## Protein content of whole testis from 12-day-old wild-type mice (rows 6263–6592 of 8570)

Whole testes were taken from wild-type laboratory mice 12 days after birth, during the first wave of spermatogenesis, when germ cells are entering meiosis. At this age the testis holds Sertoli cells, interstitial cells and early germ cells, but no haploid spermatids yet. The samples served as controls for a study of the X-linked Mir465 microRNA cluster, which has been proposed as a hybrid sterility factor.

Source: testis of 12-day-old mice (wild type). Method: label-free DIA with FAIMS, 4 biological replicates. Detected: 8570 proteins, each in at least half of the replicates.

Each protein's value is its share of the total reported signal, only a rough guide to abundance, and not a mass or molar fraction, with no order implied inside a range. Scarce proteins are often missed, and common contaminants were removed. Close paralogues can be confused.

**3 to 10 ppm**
- Abca5 – Cholesterol transporter ABCA5 [Q8K448]
- Abcc4 – ATP-binding cassette sub-family C member 4 [E9Q236]
- Abtb2 – Ankyrin repeat and BTB/POZ domain-containing protein 2 [Q7TQI7]
- Adam9 – Disintegrin and metalloproteinase domain-containing protein 9 [Q61072]
- Adipoq – Adiponectin [Q60994]
- Aldh3b1 – Aldehyde dehydrogenase family 3 member B1 [Q80VQ0]
- Ambra1 – Activating molecule in BECN1-regulated autophagy protein 1 [A2AH22]
- Ankmy2 – Ankyrin repeat and MYND domain-containing protein 2 [Q3TPE9]
- Ankrd39 – Ankyrin repeat domain-containing protein 39 [Q9D2X0]
- Ankrd49 – Ankyrin repeat domain-containing protein 49 [Q8VE42]
- Ap4e1 – AP-4 complex subunit epsilon-1 [Q80V94]
- Ap4s1 – AP-4 complex subunit sigma-1 [Q9WVL1]
- Arrb1 – Beta-arrestin-1 [Q8BWG8]
- Atad5 – ATPase family AAA domain-containing protein 5 [Q4QY64]
- Atf2 – Cyclic AMP-dependent transcription factor ATF-2 [P16951]
- B3galt6 – Beta-1,3-galactosyltransferase 6 [Q91Z92]
- B4galt3 – Beta-1,4-galactosyltransferase 3 [Q91YY2]
- Banp – Protein BANP [Q8VBU8]
- Bet1 – BET1 homolog [O35623]
- Bex4 – Protein BEX4 [Q9CWT2]
- Blm – RecQ-like DNA helicase BLM [O88700]
- Bltp1 – Bridge-like lipid transfer protein family member 1 [A2AAE1]
- Borcs8 – BLOC-1-related complex subunit 8 [Q9D6Y4]
- Brd1 – Bromodomain-containing protein 1 [G5E8P1]
- Brdt – Bromodomain testis-specific protein [Q91Y44]
- Bud23 – 18S rRNA (guanine-N(7))-methyltransferase [Q9CY21]
- C2 – Complement C2 [P21180]
- Calb2 – Calretinin [Q08331]
- Camk4 – Calcium/calmodulin-dependent protein kinase type IV [P08414]
- Capn5 – Calpain-5 [O08688]
- Cbx4 – E3 SUMO-protein ligase CBX4 [O55187]
- Ccdc137 – Coiled-coil domain-containing protein 137 [Q8R0K4]
- Ccdc174 – Coiled-coil domain-containing protein 174 [Q3U155]
- Ccnb1 – G2/mitotic-specific cyclin-B1 [P24860]
- Ccnt1 – Cyclin-T1 [Q9QWV9]
- Cd82 – CD82 antigen [P40237]
- Cdh23 – Cadherin-23 [Q99PF4]
- Cdr2l – Cerebellar degeneration-related protein 2-like [A2A6T1]
- Cds1 – Phosphatidate cytidylyltransferase 1 [P98191]
- Clca3a1 – Calcium-activated chloride channel regulator 3A-1 [Q9QX15]
- Clcn6 – H(+)/Cl(-) exchange transporter 6 [O35454]
- Clk2 – Dual specificity protein kinase CLK2 [O35491]
- Cln3 – Battenin [Q61124]
- Cluap1 – Clusterin-associated protein 1 [Q8R3P7]
- Cnot4 – CCR4-NOT transcription complex subunit 4 [Q8BT14]
- Cpn1 – Carboxypeptidase N catalytic chain [Q9JJN5]
- Cyb5r4 – Cytochrome b5 reductase 4 [Q3TDX8]
- Ddx28 – Probable ATP-dependent RNA helicase DDX28 [Q9CWT6]
- Desi1 – Desumoylating isopeptidase 1 [Q9CQT7]
- Dhx34 – Probable ATP-dependent RNA helicase DHX34 [Q9DBV3]
- Dmwd – Dystrophia myotonica WD repeat-containing protein [Q08274]
- Dnajb2 – DnaJ homolog subfamily B member 2 [Q9QYI5]
- Dok1 – Docking protein 1 [P97465]
- Dph6 – Diphthine--ammonia ligase [Q9CQ28]
- Dpp7 – Dipeptidyl peptidase 2 [Q9ET22]
- Dpyd – Dihydropyrimidine dehydrogenase [NADP(+)] [Q8CHR6]
- DSCC1 – Sister chromatid cohesion protein DCC1 [Q14AI0]
- Dst – Dystonin [Q91ZU6]
- Dvl3 – Segment polarity protein dishevelled homolog DVL-3 [Q61062]
- Dynlt2b – Dynein light chain Tctex-type protein 2B [Q9CQ66]
- Dyrk1b – Dual specificity tyrosine-phosphorylation-regulated kinase 1B [Q9Z188]
- Dysf – Dysferlin [Q9ESD7]
- Ect2 – Protein ECT2 [Q07139]
- Edrf1 – Erythroid differentiation-related factor 1 [Q6GQV7]
- Efnb3 – Ephrin-B3 [O35393]
- Elovl2 – Very long chain fatty acid elongase 2 [Q9JLJ4]
- Elp5 – Elongator complex protein 5 [Q99L85]
- Elp6 – Elongator complex protein 6 [Q8BK75]
- Endod1 – Endonuclease domain-containing 1 protein [Q8C522]
- Erbb2 – Receptor tyrosine-protein kinase erbB-2 [P70424]
- Esam – Endothelial cell-selective adhesion molecule [Q925F2]
- F12 – Coagulation factor XII [Q80YC5]
- Fabp7 – Fatty acid-binding protein, brain [P51880]
- Fam120b – Constitutive coactivator of peroxisome proliferator-activated receptor gamma [Q6RI63]
- Fam221a – Protein FAM221A [Q8C790]
- Fblim1 – Filamin-binding LIM protein 1 [Q71FD7]
- Fbxl15 – F-box/LRR-repeat protein 15 [Q91W61]
- Fbxo10 – F-box only protein 10 [Q7TQF2]
- Fbxo11 – F-box only protein 11 [Q7TPD1]
- Fchsd1 – F-BAR and double SH3 domains protein 1 [Q6PFY1]
- Ferry3 – FERRY endosomal RAB5 effector complex subunit 3 [Q91YN0]
- Fez2 – Fasciculation and elongation protein zeta-2 [Q6TYB5]
- Fmo2 – Dimethylaniline monooxygenase [N-oxide-forming] 2 [Q8K2I3]
- Foxj2 – Forkhead box protein J2 [Q9ES18]
- Foxk2 – Forkhead box protein K2 [Q3UCQ1]
- Foxo1 – Forkhead box protein O1 [Q9R1E0]
- Foxs1 – Forkhead box protein S1 [Q61574]
- Galc – Galactocerebrosidase [P54818]
- Gas6 – Growth arrest-specific protein 6 [Q61592]
- Gbp6 – Guanylate-binding protein 6 [A0A0G2JDV3]
- Gemin6 – Gem-associated protein 6 [Q9CX53]
- Gimap4 – GTPase IMAP family member 4 [Q99JY3]
- Gins1 – DNA replication complex GINS protein PSF1 [Q9CZ15]
- Gng7 – Guanine nucleotide-binding protein G(I)/G(S)/G(O) subunit gamma-7 [Q61016]
- Gnptg – N-acetylglucosamine-1-phosphotransferase subunit gamma [Q6S5C2]
- Gpalpp1 – GPALPP motifs-containing protein 1 [Q69ZC8]
- Gpc1 – Glypican-1 [Q9QZF2]
- Gpx8 – Probable glutathione peroxidase 8 [Q9D7B7]
- Gramd1b – Protein Aster-B [Q80TI0]
- Grk6 – G protein-coupled receptor kinase 6 [O70293]
- Gskip – GSK3B-interacting protein [Q8BGR8]
- Gstcd – Glutathione S-transferase C-terminal domain-containing protein [Q5RL51]
- Gzmc – Granzyme C [P08882]
- H2-L – H-2 class I histocompatibility antigen, L-D alpha chain [P01897]
- Hao2 – 2-Hydroxyacid oxidase 2 [Q9NYQ2]
- Hdac10 – Polyamine deacetylase HDAC10 [Q6P3E7]
- Hmga2 – High mobility group protein HMGI-C [P52927]
- Homer3 – Homer protein homolog 3 [Q99JP6]
- Hps5 – BLOC-2 complex member HPS5 [P59438]
- Htra1 – Serine protease HTRA1 [Q9R118]
- Hus1 – Checkpoint protein HUS1 [Q8BQY8]
- Ice2 – Little elongation complex subunit 2 [Q3UZ18]
- Ifrd2 – Interferon-related developmental regulator 2 [Q9D8U0]
- Ift46 – Intraflagellar transport protein 46 homolog [Q9DB07]
- Ift52 – Intraflagellar transport protein 52 homolog [Q62559]
- Ift56 – Intraflagellar transport protein 56 [Q8BS45]
- Ift81 – Intraflagellar transport protein 81 homolog [O35594]
- Ift88 – Intraflagellar transport protein 88 homolog [Q61371]
- Ighmbp2 – DNA-binding protein SMUBP-2 [P40694]
- Ighv1-62-3/Ighv1-72 – Ig heavy chain V region 186-1 [P01753]
- Igsf11 – Immunoglobulin superfamily member 11 [P0C673]
- Ildr2 – Immunoglobulin-like domain-containing receptor 2 [B5TVM2]
- Ilrun – Protein ILRUN [Q3TT38]
- Incenp – Inner centromere protein [Q9WU62]
- Ino80b – INO80 complex subunit B [Q99PT3]
- Ip6k1 – Inositol hexakisphosphate kinase 1 [Q6PD10]
- Itfg2 – KICSTOR complex protein ITFG2 [Q91WI7]
- Itga3 – Integrin alpha-3 [Q62470]
- Itprid2 – Protein ITPRID2 [Q922B9]
- Jmjd1c – Probable JmjC domain-containing histone demethylation protein 2C [Q69ZK6]
- Kctd1 – BTB/POZ domain-containing protein KCTD1 [Q5M956]
- Kctd10 – BTB/POZ domain-containing adapter for CUL3-mediated RhoA degradation protein 3 [Q922M3]
- Kdm4a – Lysine-specific demethylase 4A [Q8BW72]
- Khdrbs3 – KH domain-containing, RNA-binding, signal transduction-associated protein 3 [Q9R226]
- Kif1a – Kinesin-like protein KIF1A [P33173]
- Kif20b – Kinesin-like protein KIF20B [Q80WE4]
- Klhl42 – Kelch-like protein 42 [Q8BFQ9]
- Kmt2a – Histone-lysine N-methyltransferase 2A [P55200]
- Krt19 – Keratin, type I cytoskeletal 19 [P19001]
- L3mbtl2 – Lethal(3)malignant brain tumor-like protein 2 [P59178]
- Ldhd – Probable D-lactate dehydrogenase, mitochondrial [Q7TNG8]
- Lrrc75a – Leucine-rich repeat-containing protein 75A [Q7TSF4]
- Lrsam1 – E3 ubiquitin-protein ligase LRSAM1 [Q80ZI6]
- Ltbp3 – Latent-transforming growth factor beta-binding protein 3 [Q61810]
- Lzts2 – Leucine zipper putative tumor suppressor 2 [Q91YU6]
- Magea5 – MAGE family member A5 [O89009]
- Magi3 – Membrane-associated guanylate kinase, WW and PDZ domain-containing protein 3 [Q9EQJ9]
- Manba – Beta-mannosidase [Q8K2I4]
- Maz – Myc-associated zinc finger protein [P56671]
- Mcfd2 – Multiple coagulation factor deficiency protein 2 homolog [Q8K5B2]
- Mcrip2 – MAPK regulated corepressor interacting protein 2 [Q9CQB2]
- Mcu – Calcium uniporter protein, mitochondrial [Q3UMR5]
- Mcur1 – Mitochondrial calcium uniporter regulator 1 [Q9CXD6]
- Meak7 – MTOR-associated protein MEAK7 [Q8K0P3]
- Med14 – Mediator of RNA polymerase II transcription subunit 14 [A2ABV5]
- Med16 – Mediator of RNA polymerase II transcription subunit 16 [Q6PGF3]
- Mier2 – Mesoderm induction early response protein 2 [Q3U3N0]
- Miga2 – Mitoguardin 2 [Q8BK03]
- Mlf1 – Myeloid leukemia factor 1 [Q9QWV4]
- Mllt10 – Protein AF-10 [O54826]
- Mpp7 – MAGUK p55 subfamily member 7 [Q8BVD5]
- Mrm3 – rRNA methyltransferase 3, mitochondrial [Q5ND52]
- Mrpl50 – Large ribosomal subunit protein mL50 [Q8VDT9]
- Mrps12 – Small ribosomal subunit protein uS12m [O35680]
- Mrps18c – Small ribosomal subunit protein bS18m [Q8R2L5]
- Mrtfa – Myocardin-related transcription factor A [Q8K4J6]
- Msrb2 – Methionine-R-sulfoxide reductase B2, mitochondrial [Q78J03]
- Mtcl2 – Microtubule cross-linking factor 2 [E1U8D0]
- Mtif3 – Translation initiation factor IF-3, mitochondrial [Q9CZD5]
- Mul1 – Mitochondrial ubiquitin ligase activator of NFKB 1 [Q8VCM5]
- Myl4 – Myosin light chain 4 [P09541]
- Myzap – Myocardial zonula adherens protein [Q3UIJ9]
- N4bp2l1 – NEDD4-binding protein 2-like 1 [Q3V2Q8]
- Nbeal2 – Neurobeachin-like protein 2 [Q6ZQA0]
- Ncaph2 – Condensin-2 complex subunit H2 [Q8BSP2]
- Ncoa3 – Nuclear receptor coactivator 3 [O09000]
- Ncoa7 – Nuclear receptor coactivator 7 [Q6DFV7]
- Ndfip1 – NEDD4 family-interacting protein 1 [Q8R0W6]
- Nek4 – Serine/threonine-protein kinase Nek4 [Q9Z1J2]
- Nf2 – Merlin [P46662]
- Nfatc3 – Nuclear factor of activated T-cells, cytoplasmic 3 [P97305]
- Nfkb2 – Nuclear factor NF-kappa-B p100 subunit [Q9WTK5]
- Nhlrc3 – NHL repeat-containing protein 3 [Q8CCH2]
- Nhp2 – H/ACA ribonucleoprotein complex subunit 2 [Q9CRB2]
- Nhsl2 – NHS-like protein 2 [B1AXH1]
- Noa1 – Nitric oxide-associated protein 1 [Q9JJG9]
- Npc1 – NPC intracellular cholesterol transporter 1 [O35604]
- Nprl3 – GATOR1 complex protein NPRL3 [Q8VIJ8]
- Nr2c1 – Nuclear receptor subfamily 2 group C member 1 [Q505F1]
- Nr2f6 – Nuclear receptor subfamily 2 group F member 6 [P43136]
- Nradd – Death domain-containing membrane protein NRADD [Q8CJ26]
- Nsd1 – Histone-lysine N-methyltransferase, H3 lysine-36 specific [O88491]
- Ntpcr – Cancer-related nucleoside-triphosphatase homolog [Q9CQA9]
- Nubp1 – Cytosolic Fe-S cluster assembly factor NUBP1 [Q9R060]
- Nudt1 – Oxidized purine nucleoside triphosphate hydrolase [P53368]
- Nudt12 – NAD-capped RNA hydrolase NUDT12 [Q9DCN1]
- Nudt8 – Mitochondrial coenzyme A diphosphatase NUDT8 [Q9CR24]
- Nuf2 – Kinetochore protein Nuf2 [Q99P69]
- Nup62cl – Nucleoporin 62 C-terminal like [A2AG10]
- Nusap1 – Nucleolar and spindle-associated protein 1 [Q9ERH4]
- Ogg1 – N-glycosylase/DNA lyase [O08760]
- P10404 – MLV-related proviral Env polyprotein
- P2rx4 – P2X purinoceptor 4 [Q9JJX6]
- P3h4 – Endoplasmic reticulum protein SC65 [Q8K2B0]
- Pacrgl – PACRG-like protein [Q9D3X5]
- Pard3 – Partitioning defective 3 homolog [Q99NH2]
- Pcgf5 – Polycomb group RING finger protein 5 [Q3UK78]
- Pdpn – Podoplanin [Q62011]
- Pex2 – Peroxisome biogenesis factor 2 [P55098]
- Pf4 – Platelet factor 4 [Q9Z126]
- Phf13 – PHD finger protein 13 [Q8K2W6]
- Phf3 – PHD finger protein 3 [B2RQG2]
- Phrf1 – PHD and RING finger domain-containing protein 1 [A6H619]
- Phyh – Phytanoyl-CoA dioxygenase, peroxisomal [O35386]
- Phykpl – 5-phosphohydroxy-L-lysine phospho-lyase [Q8R1K4]
- Pi4k2b – Phosphatidylinositol 4-kinase type 2-beta [Q8CBQ5]
- Pik3cb – Phosphatidylinositol 4,5-bisphosphate 3-kinase catalytic subunit beta isoform [Q8BTI9]
- Pip5k1c – Phosphatidylinositol 4-phosphate 5-kinase type-1 gamma [O70161]
- Pja1 – E3 ubiquitin-protein ligase Praja-1 [O55176]
- Pklr – Pyruvate kinase PKLR [P53657]
- Plekha1 – Pleckstrin homology domain-containing family A member 1 [Q8BUL6]
- Plekhg1 – Pleckstrin homology domain containing, family G (with RhoGef domain) member 1 [A0A5F8MPP0]
- Plxdc2 – Plexin domain-containing protein 2 [Q9DC11]
- Pole2 – DNA polymerase epsilon subunit 2 [O54956]
- Polr3g – DNA-directed RNA polymerase III subunit RPC7 [Q6NXY9]
- Ppm1l – Protein phosphatase 1L [Q8BHN0]
- Ppp1r14a – Protein phosphatase 1 regulatory subunit 14A [Q91VC7]
- Ppp1r1b – Protein phosphatase 1 regulatory subunit 1B [Q60829]
- Prex1 – Phosphatidylinositol 3,4,5-trisphosphate-dependent Rac exchanger 1 protein [Q69ZK0]
- Ptcd2 – Pentatricopeptide repeat-containing protein 2, mitochondrial [Q8R3K3]
- Ptn – Pleiotrophin [P63089]
- Pus3 – tRNA pseudouridine(38/39) synthase [Q9JI38]
- Pwwp2a – PWWP domain-containing protein 2A [Q69Z61]
- R3hdm2 – R3H domain-containing protein 2 [Q80TM6]
- Rab29 – Ras-related protein Rab-7L1 [Q91YQ1]
- Rai1 – Retinoic acid-induced protein 1 [Q61818]
- Ramac – RNA guanine-N7 methyltransferase activating subunit [Q9CQY2]
- Rangrf – Ran guanine nucleotide release factor [Q9JIB0]
- Rbm45 – RNA-binding protein 45 [Q8BHN5]
- Rc3h1 – Roquin-1 [Q4VGL6]
- Rchy1 – RING finger and CHY zinc finger domain-containing protein 1 [Q9CR50]
- Rcor3 – REST corepressor 3 [Q6PGA0]
- Rdh10 – Retinol dehydrogenase 10 [Q8VCH7]
- Rec8 – Meiotic recombination protein REC8 homolog [Q8C5S7]
- Reps2 – RalBP1-associated Eps domain-containing protein 2 [Q80XA6]
- Rer1 – Protein RER1 [Q9CQU3]
- Rex1bd – Required for excision 1-B domain-containing protein [Q9CYZ6]
- Rfx2 – DNA-binding protein RFX2 [P48379]
- Rfxap – Regulatory factor X-associated protein [Q8VCG9]
- Rgs12 – Regulator of G-protein signaling 12 [Q8CGE9]
- Rilpl1 – RILP-like protein 1 [Q9JJC6]
- Rnasel – 2-5A-dependent ribonuclease [Q05921]
- Rnf123 – E3 ubiquitin-protein ligase RNF123 [Q5XPI3]
- Rpgr – X-linked retinitis pigmentosa GTPase regulator [Q9R0X5]
- Rps6ka6 – Ribosomal protein S6 kinase alpha-6 [Q7TPS0]
- Rps6kb2 – Ribosomal protein S6 kinase beta-2 [Q9Z1M4]
- Rreb1 – Ras-responsive element-binding protein 1 [Q3UH06]
- Rrn3 – RNA polymerase I-specific transcription initiation factor RRN3 [B2RS91]
- Rrp7a – Ribosomal RNA-processing protein 7 homolog A [Q9D1C9]
- Saysd1 – SAYSvFN domain-containing protein 1 [Q8K190]
- Sdsl – Serine dehydratase-like [Q8R238]
- Senp7 – Sentrin-specific protease 7 [Q8BUH8]
- Serpinb6b – NK13 [O08804]
- Serpini1 – Neuroserpin [O35684]
- Sfmbt2 – Scm-like with four MBT domains protein 2 [Q5DTW2]
- Shprh – E3 ubiquitin-protein ligase SHPRH [Q7TPQ3]
- Slc12a4 – Solute carrier family 12 member 4 [Q9JIS8]
- Slc25a17 – Peroxisomal membrane protein PMP34 [O70579]
- Slc25a19 – Mitochondrial thiamine pyrophosphate carrier [Q9DAM5]
- Slc25a35 – Solute carrier family 25 member 35 [Q5SWT3]
- Slc25a40 – Mitochondrial glutathione transporter SLC25A40 [Q8BGP6]
- Slc33a1 – Acetyl-coenzyme A transporter 1 [Q99J27]
- Slc39a6 – Zinc transporter ZIP6 [Q8C145]
- Slc4a7 – Sodium bicarbonate cotransporter 3 [Q8BTY2]
- Smcr8 – Guanine nucleotide exchange protein SMCR8 [Q3UMB5]
- Smim12 – Small integral membrane protein 12 [Q78RX3]
- Smtn – Smoothelin [Q921U8]
- Smurf2 – E3 ubiquitin-protein ligase SMURF2 [A2A5Z6]
- Spa17 – Sperm surface protein Sp17 [Q62252]
- Spag1 – Sperm-associated antigen 1 [Q80ZX8]
- Spata33 – Spermatogenesis-associated protein 33 [Q8C624]
- St3gal2 – CMP-N-acetylneuraminate-beta-galactosamide-alpha-2,3-sialyltransferase 2 [Q11204]
- Stard3 – StAR-related lipid transfer protein 3 [Q61542]
- Stk11ip – Serine/threonine-protein kinase 11-interacting protein [Q3TAA7]
- Sytl2 – Synaptotagmin-like protein 2 [Q99N50]
- Szrd1 – SUZ RNA-binding domain-containing [Q6NXN1]
- Tanc1 – Protein TANC1 [Q0VGY8]
- Taok2 – Serine/threonine-protein kinase TAO2 [Q6ZQ29]
- Tasor2 – Protein TASOR 2 [Q5DTT3]
- Tesc – Calcineurin B homologous protein 3 [Q9JKL5]
- Tesmin – Tesmin [Q9WTJ6]
- Tfdp1 – Transcription factor Dp-1 [Q08639]
- Tmcc1 – Transmembrane and coiled-coil domains protein 1 [Q69ZZ6]
- Tmem185a/Tmem185b – Transmembrane protein 185A [A2AF53]
- Tmem192 – Transmembrane protein 192 [Q9CXT7]
- Tmem259 – Membralin [Q8CIV2]
- Tmem260 – Protein O-mannosyl-transferase TMEM260 [Q8BMD6]
- Tnxb – Tenascin XB [A0A5F8MPH8]
- Top3a – DNA topoisomerase 3-alpha [O70157]
- Tp53bp2 – Apoptosis-stimulating of p53 protein 2 [Q8CG79]
- Traf3ip1 – TRAF3-interacting protein 1 [Q149C2]
- Trub1 – Pseudouridylate synthase TRUB1 [Q8C0D0]
- Tspan4 – Tetraspanin-4 [Q9DCK3]
- Tspyl1 – Testis-specific Y-encoded-like protein 1 [O88852]
- Ttc7a – Tetratricopeptide repeat protein 7A [Q8BGB2]
- Ttf2 – Transcription termination factor 2 [Q5NC05]
- Tti2 – TELO2-interacting protein 2 [Q8BGV4]
- Tubgcp6 – Gamma-tubulin complex component 6 [G5E8P0]
- Tusc2 – Tumor suppressor candidate 2 [Q9WVF8]
- Twsg1 – Twisted gastrulation protein homolog 1 [Q9EP52]
- Tyk2 – Non-receptor tyrosine-protein kinase TYK2 [Q9R117]
- Tyw5 – tRNA wybutosine-synthesizing protein 5 [A2RSX7]
- Ube3b – Ubiquitin-protein ligase E3B [Q9ES34]
- Ube3d – E3 ubiquitin-protein ligase E3D [Q8BX13]
- Uckl1 – Uridine-cytidine kinase-like 1 [Q91YL3]
- Vav2 – Guanine nucleotide exchange factor VAV2 [Q60992]
- Vhl – von Hippel-Lindau disease tumor suppressor [P40338]
- Vmac – Vimentin-type intermediate filament-associated coiled-coil protein [Q8BP01]
- Wdr20 – WD repeat domain 20 [Q3UWE6]
- Wipi1 – WD repeat domain phosphoinositide-interacting protein 1 [Q8R3E3]
- Xlr – X-linked lymphocyte-regulated protein PM1 [P05531]
- Zc3h6 – Zinc finger CCCH domain-containing protein 6 [Q8BYK8]
- Zfp280b – Zinc finger protein 280B [Q505F4]
- Zfpm1 – Zinc finger protein ZFPM1 [O35615]
- Zfyve19 – Abscission/NoCut checkpoint regulator [Q9DAZ9]
- Zmym5 – Zinc finger MYM-type protein 5 [Q3U2E2]
- Znf511 – Zinc finger protein 511 [Q6P0X2]
- Znf654 – Zinc finger protein 654 [Q9DAU9]
- Znf655 – Zinc finger protein 655 [Q9CZP3]
- Zrsr2 – U2 small nuclear ribonucleoprotein auxiliary factor 35 kDa subunit-related protein 2 [Q62377]